# Dennd5b – DENN domain-containing protein 5B in Mus musculus [A2RSQ0]

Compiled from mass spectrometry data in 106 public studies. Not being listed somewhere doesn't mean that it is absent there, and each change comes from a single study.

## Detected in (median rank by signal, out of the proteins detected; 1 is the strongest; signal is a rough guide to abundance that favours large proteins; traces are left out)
* muscle stem cells; rank 1300 of 6900 (1 study)
* heart left ventricle; rank 1800 of 5000 (1 study)
* frontal cortex; rank 1700 of 4200 (1 study)
* dentate gyrus; rank 2100 of 4700 (1 study)
* primary neurons; rank 3000 of 9200 (1 study)
* brain; rank 2600 of 6800 (10 studies, middle half 2400 to 4100)
* B cells; rank 2600 of 6800 (2 studies, 2100 to 3100)
* spleen B cells; rank 2500 of 5900 (2 studies, 2100 to 3000)
* glomeruli; rank 3300 of 9700 (1 study)
* round spermatids; rank 2800 of 6100 (2 studies, 2000 to 3500)
* retinal progenitor cells; rank 2500 of 4700 (1 study)
* striatum; rank 3200 of 7800 (3 studies, 1200 to 3400)
* kidney; rank 3200 of 6700 (3 studies, 1600 to 3900)
* hepatocytes; rank 3500 of 7700 (2 studies)
* liver; rank 3000 of 5800 (40 studies, middle half 2500 to 3700)
* hippocampus; rank 3400 of 7000 (6 studies, 2100 to 4300)
* cerebral cortex; rank 3400 of 6800 (3 studies, 2600 to 3600)
* Hepa 1-6 cells; rank 3200 of 6100 (2 studies, 3100 to 3300)
* retina; rank 3600 of 7300 (1 study)
* activated B cells; rank 3700 of 7800 (2 studies, 2900 to 4500)
* embryo head; rank 3800 of 7400 (1 study)
* spermatocytes; rank 3700 of 7000 (1 study)
* midbrain; rank 3200 of 5100 (1 study)
* hypothalamus; rank 3600 of 6300 (1 study)
* heart; rank 3300 of 5100 (2 studies, 2700 to 3800)
* olfactory bulb; rank 3300 of 5200 (2 studies, 2100 to 4500)
* testis; rank 3700 of 6400 (2 studies, 2400 to 5000)
* kidney glomerulus; rank 4400 of 8800 (1 study)
* cortical neurons; rank 4500 of 8600 (1 study)
* pancreatic cancer cells; rank 4200 of 7100 (1 study)
* neocortex; rank 3600 of 5100 (1 study)
* prefrontal cortex; rank 4000 of 6300 (2 studies, 3500 to 4400)
* thalamus; rank 4700 of 8800 (1 study)
* spinal cord; rank 4200 of 6900 (1 study)
* lung; rank 4900 of 8800 (2 studies, 4500 to 5300)
* somites; rank 4700 of 7500 (1 study)
* glomerulus; rank 4300 of 6300 (1 study)
* spermatogonia; rank 4800 of 7300 (1 study)
* posterior presomitic mesoderm; rank 5000 of 7800 (1 study)
* anterior presomitic mesoderm; rank 5000 of 7800 (1 study)
* thoracic aorta; rank 5100 of 7900 (1 study)
* spleen; rank 5500 of 8500 (2 studies, 5400 to 5600)

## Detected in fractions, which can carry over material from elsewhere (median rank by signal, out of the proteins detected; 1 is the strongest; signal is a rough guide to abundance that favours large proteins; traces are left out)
* striatum, synaptosomes; rank 1200 of 7800 (1 study)
* cerebral cortex, cytosol; rank 2000 of 8200 (1 study)
* hippocampus, cytosol; rank 2100 of 7800 (1 study)

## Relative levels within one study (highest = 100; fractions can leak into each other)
* fractions of neural stem cells: nucleus 100, whole 40, cytosol 35

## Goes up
* mouse embryonic stem cell-derived gastruloids; 120 h vs 0 h: quantified only in 120 h (n=3)
* mouse MH22a hepatoma cells; tirapazamine-resistant subline (kept in 5 µM tirapazamine) vs parental line: 1.4x (n=3)
* sorted male germ cells from mouse testis; early pachytene vs zygotene spermatocytes: 2.2x (n=3)
* spleen of C57BL/6J mice; 8 weeks vs 4 weeks of age: 2.1x (n=10)
* testes of adult mice; Mov10l1 conditional knockout vs littermate control: 2.9x (n=5)

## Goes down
* primary B cells from mouse lymph nodes, activated in culture; LPS + IL-4 stimulation vs naive: 2.9x (n=3)
* primary B cells from mouse lymph nodes; activated vs naive: 2.2x (n=3)
* CD19+ B cells sorted from lymph nodes of adult C57BL/6 mice; LPS and IL-4 (24 h) vs naive: 1.8x (n=3)
* B cells purified from lymph nodes of adult C57BL/6 mice; anti-IgM + anti-CD40 (40 h) vs naive: 2.3x (n=3)
* B cells purified from lymph nodes of adult C57BL/6 mice; anti-IgM + anti-CD40 + IL-4 (40 h) vs naive: 2.1x (n=3)
* B cells purified from lymph nodes of adult C57BL/6 mice; anti-IgM + IL-4 (40 h) vs naive: 1.6x (n=3)
* C2C12 mouse myotubes; T-cadherin siRNA vs control siRNA: 1.6x (n=4)
* mouse Hepa1-6 hepatoma cells; 6-AN/Cys@ZIF-8 (24 h) vs untreated: 1.6x (n=4)
* intestinal epithelial cells isolated from the colon of mice; wild-type Citrobacter rodentium infection vs uninfected: 1.4x (n=2)
* sorted male germ cells from mouse testis; round spermatids vs late diplotene spermatocytes: 2x (n=3)
* sorted male germ cells from mouse testis; zygotene vs leptotene spermatocytes: 3.7x (n=3)
* testis of six-week-old male C57 mice; NHWD870 (4 mg/kg, 3 weeks) vs untreated: 1.4x (n=3)

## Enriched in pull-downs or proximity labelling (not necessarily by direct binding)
* benzonase-treated chromatin immunoprecipitates from formaldehyde-crosslinked liver of C57BL/6N mice; PROX1 pull-down vs IgG control, with benzonase: quantified only in PROX1 (n=4)

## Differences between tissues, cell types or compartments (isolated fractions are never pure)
* mouse neural stem cells; nucleus vs whole cell input: 2.5x higher (n=4)
* mouse neural stem cells; nucleus vs cytosol: 2.8x higher (n=4)

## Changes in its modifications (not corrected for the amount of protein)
* S1068 phosphorylation (A2RSQ0): cortex of 4-6 week-old mice; TrkC D240A;D242A knock-in vs wild type: 1.5x lower (n=4)
* S178 phosphorylation (A2RSQ0): liver of mice; long-acting glucagon analogue vs vehicle, wild type on high-fat diet: 3.4x lower (n=4)
* S833 phosphorylation (A2RSQ0): ULK1/ULK2 double knockout mouse embryonic fibroblasts; HBSS starvation (1 h) vs fed DMEM, in ULK1-re-expressing cells: 1.7x higher (n=5)
* S833 phosphorylation (A2RSQ0): liver of mice; long-acting glucagon analogue vs vehicle, chow diet: 2.8x higher (n=4)
* S833 phosphorylation (A2RSQ0): muscle bundles of mice; compound 258 (2 h) vs vehicle (2 h): 2.9x higher (n=5)
* S833 phosphorylation (A2RSQ0): muscle bundles of mice; compound 258 (30 min) vs vehicle (30 min): 3.5x higher (n=5)
* T1062 phosphorylation (A2RSQ0): quiescent primary lung fibroblasts from mice, grown to confluence in culture; 450 mOsm/l medium vs 350 mOsm/l control, both at 37 °C: 1.8x higher (n=2)
* T1062 phosphorylation (A2RSQ0): quiescent primary lung fibroblasts from mice, grown to confluence in culture; 32 °C vs 37 °C, both in 350 mOsm/l medium: 1.5x higher (n=2)